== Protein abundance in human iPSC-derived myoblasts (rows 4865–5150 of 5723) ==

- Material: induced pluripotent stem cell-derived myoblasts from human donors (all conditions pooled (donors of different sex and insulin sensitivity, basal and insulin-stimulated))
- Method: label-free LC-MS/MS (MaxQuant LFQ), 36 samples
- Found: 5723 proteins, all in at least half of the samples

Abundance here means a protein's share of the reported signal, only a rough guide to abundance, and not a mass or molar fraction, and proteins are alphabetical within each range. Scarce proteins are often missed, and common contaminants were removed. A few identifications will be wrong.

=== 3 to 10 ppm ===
ABL1 (Tyrosine-protein kinase ABL1) [P00519]; ACAD8 (Isobutyryl-CoA dehydrogenase, mitochondrial) [Q9UKU7]; AFAP1L2 (Actin filament-associated protein 1-like 2) [Q8N4X5]; AFF4 (AF4/FMR2 family member 4) [Q9UHB7]; AGO3 (Protein argonaute-3) [Q9H9G7]; AGPAT4 (1-acyl-sn-glycerol-3-phosphate acyltransferase delta) [Q9NRZ5]; ALDH5A1 (Succinate-semialdehyde dehydrogenase, mitochondrial) [P51649]; ANAPC5 (Anaphase-promoting complex subunit 5) [Q9UJX4]; ANKRD39 (Ankyrin repeat domain-containing protein 39) [Q53RE8]; ANKRD50 (Ankyrin repeat domain-containing protein 50) [Q9ULJ7]; ANKZF1 (tRNA endonuclease ANKZF1) [Q9H8Y5]; ANPEP (Aminopeptidase N) [P15144]; ARHGAP4 (Rho GTPase-activating protein 4) [P98171]; ARHGEF16 (Rho guanine nucleotide exchange factor 16) [Q5VV41]; ARMH3 (Armadillo-like helical domain-containing protein 3) [Q5T2E6]; ATP11C (Phospholipid-transporting ATPase IG) [Q8NB49]; ATP2C1 (Calcium-transporting ATPase type 2C member 1) [P98194]; ATRN (Attractin) [O75882].
B4GALT4 (Beta-1,4-galactosyltransferase 4) [O60513]; BCAS3 (BCAS3 microtubule associated cell migration factor) [Q9H6U6]; BCL2L12 (Bcl-2-like protein 12) [Q9HB09]; BECN1 (Beclin-1) [Q14457]; BORCS6 (BLOC-1-related complex subunit 6) [Q96GS4]; BPGM (Bisphosphoglycerate mutase) [P07738]; BRAF (Serine/threonine-protein kinase B-raf) [P15056]; BRD7 (Bromodomain-containing protein 7) [Q9NPI1]; C1orf174 (UPF0688 protein C1orf174) [Q8IYL3]; CANT1 (Soluble calcium-activated nucleotidase 1) [Q8WVQ1]; CASP8 (Caspase-8) [Q14790]; CCDC12 (Coiled-coil domain-containing protein 12) [Q8WUD4]; CCDC85C (Coiled-coil domain-containing protein 85C) [A6NKD9]; CCNL2 (Cyclin-L2) [Q96S94]; CD200 (OX-2 membrane glycoprotein) [P41217]; CD47 (Leukocyte surface antigen CD47) [Q08722]; CDKAL1 (Threonylcarbamoyladenosine tRNA methylthiotransferase) [Q5VV42]; CDKN2AIP (CDKN2A-interacting protein) [Q9NXV6].
CDON (Cell adhesion molecule-related/down-regulated by oncogenes) [Q4KMG0]; CEP170B (Centrosomal protein of 170 kDa protein B) [Q9Y4F5]; CEP85 (Centrosomal protein of 85 kDa) [Q6P2H3]; CEPT1 (Choline/ethanolaminephosphotransferase 1) [Q9Y6K0]; CHEK2 (Serine/threonine-protein kinase Chk2) [O96017]; CLPTM1L (Lipid scramblase CLPTM1L) [Q96KA5]; CNRIP1 (CB1 cannabinoid receptor-interacting protein 1) [Q96F85]; COIL (Coilin) [P38432]; COL25A1 (Collagen alpha-1(XXV) chain) [Q9BXS0]; CRIM1 (Cysteine-rich motor neuron 1 protein) [Q9NZV1]; CTNNA2 (Catenin alpha-2) [P26232]; CTSH (Pro-cathepsin H) [P09668]; CXADR (Coxsackievirus and adenovirus receptor) [P78310]; CXXC1 (CXXC-type zinc finger protein 1) [Q9P0U4]; CYTH2 (Cytohesin-2) [Q99418]; DCAF16 (DDB1- and CUL4-associated factor 16) [Q9NXF7]; DERL2 (Derlin-2) [Q9GZP9]; DGUOK (Deoxyguanosine kinase, mitochondrial) [Q16854].
DHODH (Dihydroorotate dehydrogenase (quinone), mitochondrial) [Q02127]; DIAPH3 (Protein diaphanous homolog 3) [Q9NSV4]; DOCK9 (Dedicator of cytokinesis protein 9) [Q9BZ29]; DPCD (Protein DPCD) [Q9BVM2]; DPP8 (Dipeptidyl peptidase 8) [Q6V1X1]; DSN1 (Kinetochore-associated protein DSN1 homolog) [Q9H410]; ECSIT (Evolutionarily conserved signaling intermediate in Toll pathway, mitochondrial) [Q9BQ95]; EGLN1 (Egl nine homolog 1) [Q9GZT9]; EHHADH (Peroxisomal bifunctional enzyme) [Q08426]; EML1 (Echinoderm microtubule-associated protein-like 1) [O00423]; EML3 (Echinoderm microtubule-associated protein-like 3) [Q32P44]; ENPP1 (Ectonucleotide pyrophosphatase/phosphodiesterase family member 1) [P22413]; ENPP4 (Bis(5'-adenosyl)-triphosphatase ENPP4) [Q9Y6X5]; EP400 (E1A-binding protein p400) [Q96L91]; ERBB2 (Receptor tyrosine-protein kinase erbB-2) [P04626]; ERCC1 (DNA excision repair protein ERCC-1) [P07992]; ERCC6L (DNA excision repair protein ERCC-6-like) [Q2NKX8]; ETNK1 (Ethanolamine kinase 1) [Q9HBU6].
EXOSC1 (Exosome complex component CSL4) [Q9Y3B2]; EXT2 (Exostosin-2) [Q93063]; EXTL2 (Exostosin-like 2) [Q9UBQ6]; EXTL3 (Exostosin-like 3) [O43909]; EYA3 (Protein phosphatase EYA3) [Q99504]; EZH2 (Histone-lysine N-methyltransferase EZH2) [Q15910]; FAIM (Fas apoptotic inhibitory molecule 1) [Q9NVQ4]; FAM136A (Protein FAM136A) [Q96C01]; FAM210A (Protein FAM210A) [Q96ND0]; FASTKD5 (FAST kinase domain-containing protein 5, mitochondrial) [Q7L8L6]; FCHSD1 (F-BAR and double SH3 domains protein 1) [Q86WN1]; FMNL2 (Formin-like protein 2) [Q96PY5]; FNBP4 (Formin-binding protein 4) [Q8N3X1]; FOXJ3 (Forkhead box protein J3) [Q9UPW0]; FUT8 (Alpha-(1,6)-fucosyltransferase) [Q9BYC5]; GAP43 (Neuromodulin) [P17677]; GGCX (Vitamin K-dependent gamma-carboxylase) [P38435]; GGT1/GGT3P/GGT2P (Glutathione hydrolase 1 proenzyme) [P19440].
GGT7 (Glutathione hydrolase 7) [Q9UJ14]; GOLM2 (Protein GOLM2) [Q6P4E1]; GPATCH4 (G patch domain-containing protein 4) [Q5T3I0]; GPCPD1 (Glycerophosphocholine phosphodiesterase GPCPD1) [Q9NPB8]; GRK5 (G protein-coupled receptor kinase 5) [P34947]; GSK3A (Glycogen synthase kinase-3 alpha) [P49840]; GSPT2 (Eukaryotic peptide chain release factor GTP-binding subunit ERF3B) [Q8IYD1]; GTF2H1 (General transcription factor IIH subunit 1) [P32780]; GUF1 (Translation factor GUF1, mitochondrial) [Q8N442]; HAUS5 (HAUS augmin-like complex subunit 5) [O94927]; HECTD3 (E3 ubiquitin-protein ligase HECTD3) [Q5T447]; HEMK2 (Methyltransferase HEMK2) [Q9Y5N5]; HPS6 (BLOC-2 complex member HPS6) [Q86YV9]; INPP5B (Type II inositol 1,4,5-trisphosphate 5-phosphatase) [P32019]; INPP5F (Phosphatidylinositide phosphatase SAC2) [Q9Y2H2]; INTS2 (Integrator complex subunit 2) [Q9H0H0]; IP6K1 (Inositol hexakisphosphate kinase 1) [Q92551]; ITFG2 (KICSTOR complex protein ITFG2) [Q969R8].
JMJD1C (Probable JmjC domain-containing histone demethylation protein 2C) [Q15652]; KANK4 (KN motif and ankyrin repeat domain-containing protein 4) [Q5T7N3]; KCTD10 (BTB/POZ domain-containing adapter for CUL3-mediated RhoA degradation protein 3) [Q9H3F6]; KCTD15 (BTB/POZ domain-containing protein KCTD15) [Q96SI1]; KCTD5 (BTB/POZ domain-containing protein KCTD5) [Q9NXV2]; KEAP1 (Kelch-like ECH-associated protein 1) [Q14145]; KHDRBS3 (KH domain-containing, RNA-binding, signal transduction-associated protein 3) [O75525]; KIF15 (Kinesin-like protein KIF15) [Q9NS87]; KIF21A (Kinesin-like protein KIF21A) [Q7Z4S6]; KTI12 (Protein KTI12 homolog) [Q96EK9]; LAMA1 (Laminin subunit alpha-1) [P25391]; LAMA4 (Laminin subunit alpha-4) [Q16363]; LDB1 (LIM domain-binding protein 1) [Q86U70]; LDB3 (LIM domain-binding protein 3) [O75112]; LIMK1 (LIM domain kinase 1) [P53667]; LRCH1 (Leucine-rich repeat and calponin homology domain-containing protein 1) [Q9Y2L9]; LRRN1 (Leucine-rich repeat neuronal protein 1) [Q6UXK5]; MAN1A2 (Mannosyl-oligosaccharide 1,2-alpha-mannosidase IB) [O60476].
MAP3K20 (Mitogen-activated protein kinase kinase kinase 20) [Q9NYL2]; MAX (Protein max) [P61244]; MB21D2 (Nucleotidyltransferase MB21D2) [Q8IYB1]; MCAT (Malonyl-CoA-acyl carrier protein transacylase, mitochondrial) [Q8IVS2]; MED20 (Mediator of RNA polymerase II transcription subunit 20) [Q9H944]; MED22 (Mediator of RNA polymerase II transcription subunit 22) [Q15528]; MED6 (Mediator of RNA polymerase II transcription subunit 6) [O75586]; MELTF (Melanotransferrin) [P08582]; MICAL1 ([F-actin]-monooxygenase MICAL1) [Q8TDZ2]; MMRN1 (Multimerin-1) [Q13201]; MNAT1 (CDK-activating kinase assembly factor MAT1) [P51948]; MRFAP1 (MORF4 family-associated protein 1) [Q9Y605]; MRM1 (rRNA methyltransferase 1, mitochondrial) [Q6IN84]; MRPS18C (Small ribosomal subunit protein bS18m) [Q9Y3D5]; MSRB2 (Methionine-R-sulfoxide reductase B2, mitochondrial) [Q9Y3D2]; MT-ND5 (NADH-ubiquinone oxidoreductase chain 5) [P03915]; MTCL2 (Microtubule cross-linking factor 2) [O94964]; MYO1D (Unconventional myosin-Id) [O94832].
MYOT (Myotilin) [Q9UBF9]; MYOZ2 (Myozenin-2) [Q9NPC6]; MYRF (Myelin regulatory factor) [Q9Y2G1]; NABP2/NABP1 (SOSS complex subunit B1) [Q9BQ15]; NANP (N-acylneuraminate-9-phosphatase) [Q8TBE9]; NCBP3 (Nuclear cap-binding protein subunit 3) [Q53F19]; NDC1 (Nucleoporin NDC1) [Q9BTX1]; NDUFA3 (NADH dehydrogenase [ubiquinone] 1 alpha subcomplex subunit 3) [O95167]; NDUFB3 (NADH dehydrogenase [ubiquinone] 1 beta subcomplex subunit 3) [O43676]; NEBL (Nebulette) [O76041]; NEK3 (Serine/threonine-protein kinase Nek3) [P51956]; NEO1 (Neogenin) [Q92859]; NF2 (Merlin) [P35240]; NHSL2 [F5H593]; NMI (N-myc-interactor) [Q13287]; NOL3 (Nucleolar protein 3) [O60936]; NOPCHAP1 (NOP protein chaperone 1) [Q8N5I9]; NSMCE1 (Non-structural maintenance of chromosomes element 1 homolog) [Q8WV22].
NSMCE4A (Non-structural maintenance of chromosomes element 4 homolog A) [Q9NXX6]; NT5C3B (7-methylguanosine phosphate-specific 5'-nucleotidase) [Q969T7]; NTAQ1 (Protein N-terminal glutamine amidohydrolase) [Q96HA8]; NUDT12 (NAD-capped RNA hydrolase NUDT12) [Q9BQG2]; ORC4 (Origin recognition complex subunit 4) [O43929]; PALM (Paralemmin-1) [O75781]; PAPPA (Pappalysin-1) [Q13219]; PATJ (InaD-like protein) [Q8NI35]; PCIF1 (mRNA (2'-O-methyladenosine-N(6)-)-methyltransferase) [Q9H4Z3]; PDCL (Phosducin-like protein) [Q13371]; PDK1 ([Pyruvate dehydrogenase (acetyl-transferring)] kinase isozyme 1, mitochondrial) [Q15118]; PDK3 ([Pyruvate dehydrogenase (acetyl-transferring)] kinase isozyme 3, mitochondrial) [Q15120]; PEAR1 (Platelet endothelial aggregation receptor 1) [Q5VY43]; PGAP1 (GPI inositol-deacylase) [Q75T13]; PHRF1 (PHD and RING finger domain-containing protein 1) [Q9P1Y6]; PIP5K1A (Phosphatidylinositol 4-phosphate 5-kinase type-1 alpha) [Q99755]; PLCD3 (1-phosphatidylinositol 4,5-bisphosphate phosphodiesterase delta-3) [Q8N3E9]; PNISR (Arginine/serine-rich protein PNISR) [Q8TF01].
PNPLA2 (Patatin-like phospholipase domain-containing protein 2) [Q96AD5]; POLRMT (DNA-directed RNA polymerase, mitochondrial) [O00411]; POMK (Protein O-mannose kinase) [Q9H5K3]; POSTN (Periostin) [Q15063]; PRC1 (Protein regulator of cytokinesis 1) [O43663]; PRIM1 (DNA primase small subunit) [P49642]; PRKACB (cAMP-dependent protein kinase catalytic subunit beta) [P22694]; PRKAR2B (cAMP-dependent protein kinase type II-beta regulatory subunit) [P31323]; PTBP2 (Polypyrimidine tract-binding protein 2) [Q9UKA9]; PTPRG (Receptor-type tyrosine-protein phosphatase gamma) [P23470]; PTS (6-pyruvoyl tetrahydrobiopterin synthase) [Q03393]; R3HCC1 (R3H and coiled-coil domain-containing protein 1) [Q9Y3T6]; R3HCC1L (Coiled-coil domain-containing protein R3HCC1L) [Q7Z5L2]; R3HDM1 (R3H domain-containing protein 1) [Q15032]; RAB22A (Ras-related protein Rab-22A) [Q9UL26]; RAB43 (Ras-related protein Rab-43) [Q86YS6]; RABGAP1L (Rab GTPase-activating protein 1-like) [Q5R372]; RAC2 (Ras-related C3 botulinum toxin substrate 2) [P15153].
RAI1 (Retinoic acid-induced protein 1) [Q7Z5J4]; RALGAPA1 (Ral GTPase-activating protein subunit alpha-1) [Q6GYQ0]; RC3H1 (Roquin-1) [Q5TC82]; RFK (Riboflavin kinase) [Q969G6]; RGL2 (Ral guanine nucleotide dissociation stimulator-like 2) [O15211]; RHBDF2 (Inactive rhomboid protein 2) [Q6PJF5]; RIGI (Antiviral innate immune response receptor RIG-I) [O95786]; RND3 (Rho-related GTP-binding protein RhoE) [P61587]; RNF14 (E3 ubiquitin-protein ligase RNF14) [Q9UBS8]; ROR2 (Tyrosine-protein kinase transmembrane receptor ROR2) [Q01974]; RREB1 (Ras-responsive element-binding protein 1) [Q92766]; RWDD4 (RWD domain-containing protein 4) [Q6NW29]; SCO2 (Protein SCO2 homolog, mitochondrial) [O43819]; SEC14L1 (SEC14-like protein 1) [Q92503]; SELENOT (Thioredoxin reductase-like selenoprotein T) [P62341]; SEPTIN5 (Septin-5) [Q99719]; SERPINF1 (Pigment epithelium-derived factor) [P36955]; SETD2 (Histone-lysine N-methyltransferase SETD2) [Q9BYW2].
SEZ6L2 (Seizure 6-like protein 2) [Q6UXD5]; SIRT1 (NAD-dependent protein deacetylase sirtuin-1) [Q96EB6]; SLC11A2 (Natural resistance-associated macrophage protein 2) [P49281]; SLC26A6 (Solute carrier family 26 member 6) [Q9BXS9]; SLU7 (Pre-mRNA-splicing factor SLU7) [O95391]; SMAP2 (Stromal membrane-associated protein 2) [Q8WU79]; SMARCAL1 (SWI/SNF-related matrix-associated actin-dependent regulator of chromatin subfamily A-like protein 1) [Q9NZC9]; SMYD3 (Histone-lysine N-methyltransferase SMYD3) [Q9H7B4]; SPEN (Msx2-interacting protein) [Q96T58]; SSH1 (Protein phosphatase Slingshot homolog 1) [Q8WYL5]; STAT5A/STAT5B (Signal transducer and activator of transcription 5A) [P42229]; STK11IP (Serine/threonine-protein kinase 11-interacting protein) [Q8N1F8]; STXBP6 (Syntaxin-binding protein 6) [Q8NFX7]; SUFU (Suppressor of fused homolog) [Q9UMX1]; SURF2 (Surfeit locus protein 2) [Q15527]; SUZ12 (Polycomb protein SUZ12) [Q15022]; SYNE3 (Nesprin-3) [Q6ZMZ3]; TADA3 (Transcriptional adapter 3) [O75528].
TAF4 (Transcription initiation factor TFIID subunit 4) [O00268]; TAF5 (Transcription initiation factor TFIID subunit 5) [Q15542]; TANK (TRAF family member-associated NF-kappa-B activator) [Q92844]; TBC1D10A (TBC1 domain family member 10A) [Q9BXI6]; TBC1D17 (TBC1 domain family member 17) [Q9HA65]; TBL1X/TBL1Y (F-box-like/WD repeat-containing protein TBL1X) [O60907]; TCP11L1 (T-complex protein 11-like protein 1) [Q9NUJ3]; TGFBR1 (TGF-beta receptor type-1) [P36897]; THBS3 (Thrombospondin-3) [P49746]; THG1L (Probable tRNA(His) guanylyltransferase) [Q9NWX6]; TK1 (Thymidine kinase, cytosolic) [P04183]; TMCC3 (Transmembrane and coiled-coil domain protein 3) [Q9ULS5]; TMEM119 (Transmembrane protein 119) [Q4V9L6]; TMEM132A (Transmembrane protein 132A) [Q24JP5]; TMEM87B (Transmembrane protein 87B) [Q96K49]; TNFRSF10A (Tumor necrosis factor receptor superfamily member 10A) [O00220]; TOP3A (DNA topoisomerase 3-alpha) [Q13472]; TOR3A (Torsin-3A) [Q9H497].
TPRKB (EKC/KEOPS complex subunit TPRKB) [Q9Y3C4]; TRADD (Tumor necrosis factor receptor type 1-associated DEATH domain protein) [Q15628]; TRAPPC10 (Trafficking protein particle complex subunit 10) [P48553]; TRAPPC2/TRAPPC2B (Trafficking protein particle complex subunit 2) [P0DI81]; TRAPPC5 (Trafficking protein particle complex subunit 5) [Q8IUR0]; TRIM27 (Zinc finger protein RFP) [P14373]; TRMT61B (tRNA (adenine(58)-N(1))-methyltransferase, mitochondrial) [Q9BVS5]; TTC33 (Tetratricopeptide repeat protein 33) [Q6PID6]; TTK (Dual specificity protein kinase TTK) [P33981]; UNG (Uracil-DNA glycosylase) [P13051]; UQCC4 (Ubiquinol-cytochrome c reductase complex assembly factor 4) [Q4G0I0]; URB2 (Unhealthy ribosome biogenesis protein 2 homolog) [Q14146]; URM1 (Ubiquitin-related modifier 1) [Q9BTM9]; USE1 (Vesicle transport protein USE1) [Q9NZ43]; USP13 (Ubiquitin carboxyl-terminal hydrolase 13) [Q92995]; UTP23 (rRNA-processing protein UTP23 homolog) [Q9BRU9]; VEZF1 (Vascular endothelial zinc finger 1) [Q14119]; WDCP (WD repeat and coiled-coil-containing protein) [Q9H6R7].
WDR47 (WD repeat-containing protein 47) [O94967]; WDR91 (WD repeat-containing protein 91) [A4D1P6]; WEE1 (Wee1-like protein kinase) [P30291]; WIPI2 (WD repeat domain phosphoinositide-interacting protein 2) [Q9Y4P8]; WTAP (Pre-mRNA-splicing regulator WTAP) [Q15007]; YTHDC2 (3'-5' RNA helicase YTHDC2) [Q9H6S0]; ZCCHC17 (Zinc finger CCHC domain-containing protein 17) [Q9NP64]; ZDHHC5 (Palmitoyltransferase ZDHHC5) [Q9C0B5]; ZNF143/ZNF76 (Zinc finger protein 143) [P52747]; ZNF24 (Zinc finger protein 24) [P17028]; ZNF281 (Zinc finger protein 281) [Q9Y2X9]; ZNF318 (Zinc finger protein 318) [Q5VUA4]; ZNF362 (Zinc finger protein 362) [Q5T0B9]; ZNF608 (Zinc finger protein 608) [Q9ULD9]; ZNHIT6 (Box C/D snoRNA protein 1) [Q9NWK9]; ZWILCH (Protein zwilch homolog) [Q9H900].